ENSRNOG00000066942 – Cytochrome c oxidase subunit, Rattus norvegicus

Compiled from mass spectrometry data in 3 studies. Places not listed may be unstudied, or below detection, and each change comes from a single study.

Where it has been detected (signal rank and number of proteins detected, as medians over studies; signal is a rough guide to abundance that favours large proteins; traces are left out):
• skeletal muscle [rank 400 of 3400 (1 study)]
• kidney [rank 730 of 3800 (2 studies, 87 to 1400)]
• lung [rank 1100 of 5100 (1 study)]
• testis [rank 1300 of 4400 (2 studies, 540 to 2000)]
• R28 cells [rank 2400 of 4200 (1 study)]

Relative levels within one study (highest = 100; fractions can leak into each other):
• skeletal muscle 100, lung 24, kidney 22, testis 12
• kidney 100, brain 85, liver 58, testis 15

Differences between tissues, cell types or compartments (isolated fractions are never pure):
• kidney vs liver [Rattus norvegicus]: 1.5x higher (n=3)
• leg muscle vs kidney [Rattus norvegicus]: 4.8x higher (n=4)
• testis vs kidney [Rattus norvegicus]: 1.8x lower (n=4)
• testis vs liver [Rattus norvegicus]: 3.5x lower (n=3)